Homo sapiens MICAL1 – [F-actin]-monooxygenase MICAL1 (entries 1 to 217 of 652)

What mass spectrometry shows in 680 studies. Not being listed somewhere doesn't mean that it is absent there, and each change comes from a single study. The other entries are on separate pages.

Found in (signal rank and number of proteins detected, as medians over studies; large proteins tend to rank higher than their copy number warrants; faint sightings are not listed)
* K029A cells: no. 290 of 6600 (1 study)
* THP-1 macrophages (Homo sapiens with Vaccinia virus): no. 300 of 7200 (1 study)
* head and neck squamous cell carcinoma tumor: no. 480 of 9200 (1 study)
* soleus muscle: no. 420 of 5800 (1 study)
* OCI-AML2 cells: no. 410 of 5200 (2 studies, 260 to 550)
* OCI-AML3 cells: no. 380 of 4300 (3 studies, 370 to 840)
* THP-1 cells: no. 510 of 4400 (19 studies, middle half 400 to 810)
* OCI-AML5 cells: no. 610 of 5900 (1 study)
* iPSC-derived neuronal cells: no. 720 of 7600 (1 study)
* Mono-Mac-6 cells: no. 650 of 6000 (1 study)
* THP-1 macrophages: no. 610 of 4800 (9 studies, middle half 500 to 710)
* MM6 cells: no. 690 of 5900 (1 study)
* THP-1 cells (Homo sapiens with Semliki Forest virus): no. 650 of 4900 (1 study)
* embryoid bodies: no. 830 of 7200 (1 study)
* bronchoalveolar lavage fluid: no. 680 of 4600 (1 study)
* TIG-3 cells: no. 820 of 6700 (1 study)
* mesangial cells: no. 840 of 6800 (1 study)
* RS4;11 cells: no. 840 of 5800 (1 study)
* monocyte-derived macrophages: no. 740 of 4300 (9 studies, middle half 650 to 1100)
* neutrophils: no. 620 of 3100 (4 studies, 470 to 1300)
* iPSC-derived macrophages: no. 760 of 4500 (4 studies, 550 to 2100)
* SIG-M5 cells: no. 870 of 5800 (1 study)
* 3D bone model: no. 660 of 3300 (1 study)
* MNT-1 cells: no. 870 of 5800 (2 studies, 720 to 1000)
* HFFF2 cells: no. 960 of 6700 (1 study)
* LS1034 cells: no. 1100 of 7900 (1 study)
* iPSC-derived neural cells: no. 1100 of 8300 (1 study)
* blood neutrophils: no. 720 of 3500 (10 studies, middle half 530 to 970)
* RERF-LC-KJ cells: no. 710 of 3300 (1 study)
* iPSC-derived microglia: no. 890 of 4800 (4 studies, 240 to 1700)
* MRC-5 cells (Homo sapiens with Simian adenovirus Y25 with Severe acute respiratory syndrome coronavirus 2): no. 990 of 5900 (1 study)
* monocyte-derived mature dendritic cells: no. 810 of 3900 (1 study)
* mature monocyte-derived dendritic cells (Homo sapiens with human herpesvirus 1): no. 810 of 3800 (1 study)
* NB1 cells: no. 1200 of 8300 (2 studies, 540 to 1900)
* monocyte-derived mature dendritic cells (Homo sapiens with Human alphaherpesvirus 1): no. 840 of 3900 (1 study)
* mature monocyte-derived dendritic cells: no. 830 of 3800 (1 study)
* peripheral blood mononuclear cells: no. 1000 of 5900 (5 studies, 700 to 2700)
* COR-L24 cells: no. 1300 of 8500 (1 study)
* THP-1 cells (Homo sapiens with Mycobacterium marinum): no. 750 of 3100 (1 study)
* MOLM-13 cells: no. 1100 of 5800 (3 studies, 900 to 1900)
* 1BR3-hTERT cells: no. 1200 of 7400 (1 study)
* T2 cells: no. 990 of 4700 (1 study)
* fibroblasts (Homo sapiens with Murine respirovirus): no. 1200 of 7300 (1 study)
* monocyte-derived mature dendritic cells (Homo sapiens with Human alphaherpesvirus 2): no. 910 of 3900 (1 study)
* foreskin fibroblasts: no. 1100 of 5100 (2 studies, 520 to 1600)
* induced neurons: no. 1100 of 5900 (5 studies, 1000 to 1500)
* AML blasts: no. 1100 of 5800 (2 studies)
* low-density neutrophils: no. 860 of 3200 (1 study)
* macrophages: no. 910 of 3600 (2 studies, 770 to 1000)
* mature monocyte-derived dendritic cells (Homo sapiens with human herpesvirus 2): no. 940 of 3800 (1 study)
* H1299 cells: no. 1300 of 7300 (3 studies, 1200 to 3200)
* blood platelets: no. 780 of 2600 (4 studies, 390 to 1200)
* stem cell-derived cerebral organoids: no. 1200 of 5600 (1 study)
* sputum: no. 810 of 2600 (1 study)
* iPSC-derived astrocytes (Homo sapiens with JC polyomavirus): no. 1400 of 7600 (1 study)
* mesenchymal stem cells: no. 1300 of 6300 (3 studies, 670 to 1700)
* HFFF-TERT fibroblasts: no. 1300 of 6900 (2 studies, 1000 to 1700)
* intestine: no. 820 of 2600 (1 study)
* SEM cells: no. 1500 of 8100 (1 study)
* monocyte-derived dendritic cells: no. 770 of 2100 (1 study)
* synovial membrane: no. 1400 of 7000 (1 study)
* SK-MEL-28 cells: no. 1400 of 7000 (2 studies, 800 to 2000)
* monocytes: no. 910 of 2900 (4 studies, 820 to 1100)
* UPMM2 cells: no. 920 of 3000 (1 study)
* kidney tubular epithelial cells: no. 1600 of 9200 (1 study)
* tumor-associated macrophages: no. 1200 of 4700 (2 studies, 1000 to 1300)
* platelets: no. 980 of 3300 (6 studies, 820 to 1100)
* HFFF-TERT fibroblasts (Homo sapiens with Vaccinia virus): no. 1400 of 6900 (2 studies, 1100 to 1800)
* EOL-1 cells: no. 1300 of 5900 (1 study)
* hepatic progenitor cells: no. 1000 of 3400 (1 study)
* bone marrow mesenchymal stem cells: no. 1300 of 5500 (2 studies, 1000 to 1600)
* cholangiocytes: no. 1500 of 7500 (1 study)
* B cells: no. 1200 of 4900 (2 studies, 710 to 1800)
* osteoblasts: no. 1500 of 7100 (1 study)
* monocytes (Homo sapiens with Zika virus): no. 960 of 2800 (1 study)
* myoblasts: no. 930 of 2700 (2 studies, 520 to 1300)
* aortic smooth muscle cells: no. 1300 of 5300 (1 study)
* renal proximal tubular epithelial cells (Homo sapiens with BK polyomavirus): no. 1600 of 7500 (1 study)
* peripheral blood AML blasts: no. 1300 of 5500 (1 study)
* CD34+ hematopoietic stem/progenitor cells: no. 1500 of 7000 (1 study)
* MCF7 and T47D cells: no. 1600 of 7400 (1 study)
* circulating osteoprogenitor cells: no. 990 of 2900 (1 study)
* PL-21 cells: no. 1400 of 5700 (1 study)
* iPSC-derived neurons: no. 1600 of 6900 (5 studies, 710 to 2400)
* renal proximal tubular epithelial cells: no. 1600 of 7500 (1 study)
* NALM-6 cells: no. 1700 of 8100 (1 study)
* tonsil: no. 1300 of 5000 (1 study)
* Tig120 fibroblasts: no. 1100 of 3500 (1 study)
* intermediate monocytes: no. 1200 of 4100 (1 study)
* peripheral blood leukemia cells: no. 1400 of 5600 (3 studies, 1400 to 1800)
* HFFF-TERT fibroblasts (Homo sapiens with human cytomegalovirus): no. 1500 of 5800 (1 study)
* NCI-H929 cells: no. 1800 of 8500 (1 study)
* microglia: no. 1700 of 7200 (1 study)
* cancer-associated fibroblasts: no. 1600 of 6700 (2 studies, 1300 to 1900)
* tumor: no. 1600 of 6200 (1 study)
* chronic lymphocytic leukemia cells: no. 1300 of 3800 (3 studies, 990 to 2200)
* bone marrow: no. 1300 of 3800 (2 studies, 700 to 1800)
* SK-MEL-239 cells: no. 1400 of 4700 (1 study)
* gingival crevicular fluid (Homo sapiens with microbial community): no. 1000 of 2500 (1 study)
* gingival fibroblasts (Homo sapiens with Human alphaherpesvirus 1): no. 1500 of 5200 (1 study)
* perirhinal cortex: no. 1500 of 4900 (1 study)
* AML cells: no. 1600 of 5800 (4 studies, 630 to 2600)
* MRC-5 cells: no. 1400 of 4700 (2 studies, 940 to 1900)
* testis: no. 1600 of 5700 (1 study)
* midbrain organoids: no. 1700 of 6300 (1 study)
* Burkitt lymphoma tumor: no. 1500 of 4900 (1 study)
* sperm: no. 1400 of 4000 (7 studies, 410 to 2300)
* SH-SY5Y cells: no. 1900 of 7500 (11 studies, middle half 1800 to 2600)
* vertebra: no. 1600 of 5700 (1 study)
* iPSC-derived astrocytes: no. 1800 of 6900 (2 studies)
* BJ-5ta cells: no. 1800 of 6400 (1 study)
* hTERT RPE-1 cells: no. 1900 of 7800 (2 studies, 1600 to 2300)
* lymphoblastoid cells: no. 1300 of 3600 (2 studies, 1100 to 1600)
* carotid atherosclerotic plaque: no. 1500 of 4400 (1 study)
* thrombus: no. 780 of 1200 (1 study)
* OPM-2 cells: no. 2000 of 8100 (1 study)
* MV4-11 cells: no. 1800 of 6300 (6 studies, 690 to 2300)
* myoblasts (Homo sapiens with Zika virus): no. 1300 of 3300 (1 study)
* HFF-1 cells (Homo sapiens with Monkeypox virus): no. 1300 of 3000 (1 study)
* 92-1 cells: no. 1200 of 2900 (1 study)
* jejunal mucosa: no. 1900 of 6400 (1 study)
* hepatic stellate cells: no. 1800 of 6400 (1 study)
* hESC-derived organoids: no. 2000 of 7200 (1 study)
* bone marrow plasma cells: no. 1500 of 4400 (2 studies, 1400 to 1700)
* skin fibroblasts: no. 1500 of 4300 (8 studies, middle half 1300 to 1800)
* vertebra bone marrow: no. 1700 of 5400 (1 study)
* endothelial cells: no. 1600 of 4300 (1 study)
* GSC456 glioblastoma stem cells: no. 2000 of 7000 (1 study)
* dermal fibroblasts: no. 1800 of 5700 (9 studies, middle half 1600 to 2200)
* medulloblastoma: no. 2100 of 7700 (2 studies, 930 to 3200)
* memory T cells: no. 1800 of 5500 (1 study)
* liver sinusoidal endothelial cells: no. 2000 of 6800 (1 study)
* giant cell tumor of bone cells: no. 2000 of 7000 (1 study)
* pancreatic tumor: no. 2200 of 8200 (2 studies, 1900 to 2500)
* HFFF-TERT fibroblasts (Homo sapiens with Human betaherpesvirus 5): no. 2000 of 7000 (2 studies, 1500 to 2500)
* MM.1S cells: no. 1800 of 5600 (8 studies, middle half 1100 to 2100)
* CD4+ CAR-T cells: no. 1700 of 5100 (1 study)
* H9 embryonic stem cells: no. 1600 of 4600 (1 study)
* bone marrow mesenchymal progenitor cells: no. 1400 of 3500 (1 study)
* fibroblasts (Homo sapiens with human cytomegalovirus): no. 2000 of 6600 (1 study)
* placenta barrier model: no. 2100 of 7000 (1 study)
* HFFF2 cells (Homo sapiens with Human betaherpesvirus 5): no. 2000 of 6800 (1 study)
* coronary artery smooth muscle cells: no. 1500 of 3600 (2 studies, 1300 to 1700)
* pelvis bone marrow: no. 1800 of 5500 (1 study)
* KMS-34 cells: no. 1700 of 4700 (1 study)
* melanoma: no. 2100 of 7300 (3 studies, 990 to 4200)
* colorectal cancer organoids: no. 2000 of 6200 (1 study)
* Jurkat cells: no. 2000 of 6500 (13 studies, middle half 1500 to 3300)
* UPMM3 cells: no. 1400 of 3200 (1 study)
* dermal microvascular endothelial cells: no. 2000 of 6700 (2 studies, 1400 to 2700)
* naive T cells: no. 1900 of 5400 (1 study)
* HFF-1 cells: no. 1700 of 4700 (4 studies, 1500 to 2300)
* CHP-212 cells: no. 1100 of 1900 (1 study)
* pelvis: no. 1900 of 5400 (1 study)
* bone marrow stromal stem cells: no. 1500 of 3700 (1 study)
* glioblastoma cells: no. 2200 of 7200 (3 studies, 1300 to 4100)
* breast tumor: no. 2000 of 5800 (2 studies, 1500 to 2400)
* conventional CD4+ T cells: no. 1400 of 3000 (1 study)
* valve interstitial cells: no. 2300 of 7600 (1 study)
* regulatory T cells: no. 1500 of 3100 (1 study)
* UM-UC-3 cells: no. 1700 of 4100 (2 studies, 1300 to 2100)
* dental pulp stem cells: no. 1700 of 4400 (1 study)
* diffuse intrinsic pontine glioma cells: no. 1500 of 3300 (1 study)
* thymus: no. 1500 of 3100 (1 study)
* pancreatic stellate cells: no. 1700 of 4200 (1 study)
* 143B cells: no. 1800 of 4500 (1 study)
* TT cells: no. 2400 of 8100 (1 study)
* cultured adipocytes: no. 2100 of 6000 (1 study)
* jejunal enterocytes: no. 2100 of 6200 (1 study)
* proximal tubular epithelial cells: no. 2200 of 6400 (1 study)
* SNU-387 cells: no. 2200 of 6300 (2 studies, 1400 to 2900)
* colon: no. 1800 of 4400 (5 studies, 1100 to 2300)
* liver metastasis: no. 2300 of 7000 (1 study)
* blastocyst: no. 2100 of 5800 (1 study)
* mobilized peripheral blood CD34+ cells: no. 2500 of 8300 (1 study)
* synovial fibroblasts: no. 2100 of 6000 (1 study)
* lung: no. 2100 of 5800 (5 studies, 1800 to 2800)
* SK-N-SH cells (Homo sapiens with Severe acute respiratory syndrome coronavirus 2): no. 1900 of 4600 (1 study)
* BJ fibroblasts: no. 1400 of 2500 (1 study)
* intestinal epithelial cell monolayers: no. 2000 of 5500 (1 study)
* induced pluripotent stem cells: no. 2400 of 7500 (16 studies, middle half 2000 to 3700)
* CD4+CCR6+ T cells: no. 2000 of 5000 (1 study)
* lentoid bodies: no. 2600 of 8700 (1 study)
* colorectal adenoma: no. 2000 of 5200 (2 studies, 1700 to 2300)
* pancreatic neuroendocrine neoplasm: no. 2300 of 7000 (1 study)
* iPSC-derived midbrain progenitor cells: no. 2300 of 6700 (1 study)
* U251 cells: no. 2300 of 6600 (2 studies, 1400 to 3200)
* liver spheroids: no. 2200 of 5900 (1 study)
* SK-N-BE(2) cells: no. 2500 of 7600 (1 study)
* pluripotent stem cell-derived neurons: no. 1800 of 4100 (1 study)
* UPMD2 cells: no. 1600 of 3200 (1 study)
* CD34+ bone marrow cells: no. 1800 of 4100 (1 study)
* Merkel cell carcinoma xenograft tumor (Homo sapiens with Mus musculus): no. 3000 of 11000 (1 study)
* embryonic stem cells: no. 2600 of 8100 (4 studies, 1100 to 4000)
* KBM-7 cells: no. 2500 of 7500 (1 study)
* cancer cell lines: no. 2300 of 6600 (1 study)
* bone marrow mesenchymal stromal cells: no. 2200 of 5800 (1 study)
* RC-K8 cells: no. 2600 of 7800 (1 study)
* pancreatic islets: no. 2400 of 6900 (1 study)
* skeletal muscle: no. 2100 of 5100 (1 study)
* blood outgrowth endothelial cells: no. 2700 of 8300 (1 study)
* neural stem cells: no. 2700 of 8400 (2 studies, 2500 to 2800)
* liver endothelial cells: no. 2700 of 8400 (1 study)
* pleura: no. 2200 of 5500 (1 study)
* lung endothelial cells: no. 2700 of 8500 (1 study)
* A-498 cells: no. 2500 of 7400 (1 study)
* BT-20 cells: no. 2700 of 8100 (1 study)
* iPSC-derived cardiomyocyte differentiation culture: no. 2000 of 4400 (1 study)
* cytotrophoblast progenitor cells: no. 1600 of 2900 (1 study)
* SD-1 cells: no. 2300 of 5700 (1 study)
* intestinal organoid monolayers (Homo sapiens with microbial community): no. 2400 of 6300 (1 study)
* BE(2)-C cells: no. 2600 of 7400 (1 study)
* urinary bladder: no. 2000 of 4600 (1 study)
* bone marrow leukemic blasts: no. 1400 of 2200 (1 study)
* adipose-derived stem cells: no. 1700 of 3100 (1 study)
* GAMG cells: no. 2500 of 7000 (2 studies, 1700 to 3300)
* T cells: no. 2100 of 4800 (4 studies, 1500 to 2700)